# XP_017268886.1 – NADH dehydrogenase [ubiquinone] 1 alpha subcomplex subunit 7 in Kryptolebias marmoratus

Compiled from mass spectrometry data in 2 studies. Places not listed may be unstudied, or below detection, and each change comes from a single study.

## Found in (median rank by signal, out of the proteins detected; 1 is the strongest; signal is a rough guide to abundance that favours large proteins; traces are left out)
* liver	#330 of 800 (1 study)
* forebrain	#500 of 1200 (1 study)
* brain	#440 of 810 (1 study)